**sucA (oxoglutarate dehydrogenase (succinyl-transferring)), Pseudomonas putida [Q88FA9]**

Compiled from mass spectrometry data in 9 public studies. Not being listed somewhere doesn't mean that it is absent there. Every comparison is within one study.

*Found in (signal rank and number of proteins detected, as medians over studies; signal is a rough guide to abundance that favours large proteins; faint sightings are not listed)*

cultured cells  #44 of 2100 (8 studies, middle half 42 to 97)

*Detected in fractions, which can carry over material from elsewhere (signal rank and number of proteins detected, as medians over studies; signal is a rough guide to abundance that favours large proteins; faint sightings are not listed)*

cultured cells, membranes  #32 of 2400 (1 study)

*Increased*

acetate vs glucose as sole carbon source — rhamnolipid-producing Pseudomonas putida JAG1 (KT2440 derivative) cells grown in M9 mineral medium — 1.9x (n=5)

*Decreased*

CRISPRi PP_0368+PP_0528+PP_0812 vs control strain — Pseudomonas putida KT2440 CRISPRi strains engineered for isoprenol production — 1.6x (n=3)
CRISPRi PP_0368+PP_0751+PP_0812+PP_0815 vs control strain — Pseudomonas putida KT2440 CRISPRi strains engineered for isoprenol production — 1.6x (n=3)
CRISPRi PP_0368+PP_0751+PP_0812 vs control strain — Pseudomonas putida KT2440 CRISPRi strains engineered for isoprenol production — 1.7x (n=3)
CRISPRi PP_0368+PP_0751+PP_4189 vs control strain — Pseudomonas putida KT2440 CRISPRi strains engineered for isoprenol production — 4.5x (n=3); this study has 16 more such comparisons